ppc (Phosphoenolpyruvate carboxylase) in Streptomyces coelicolor [Q9RNU9]

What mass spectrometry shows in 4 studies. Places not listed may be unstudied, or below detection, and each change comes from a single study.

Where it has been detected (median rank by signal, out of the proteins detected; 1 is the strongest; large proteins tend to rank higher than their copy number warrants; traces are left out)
  cultured cells — no. 240 of 1900 (4 studies, 27 to 360)

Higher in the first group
  mycelium of Streptomyces coelicolor M1152 from batch fermentations; 65 h vs 33 h after inoculation (after vs before phosphate depletion): 1.7× (n=3)
  Streptomyces coelicolor colonies grown on SFM agar; strain 2H1I vs wild type: 2.8× (n=3)
  Streptomyces coelicolor colonies grown on SFM agar; strain 8H1B vs wild type: 1.7× (n=3)
  Streptomyces coelicolor colonies grown on SFM agar; strain 9H1A vs wild type: 2.8× (n=3)
  Streptomyces coelicolor colonies grown on SFM agar; strain 9H1B vs wild type: 1.7× (n=3)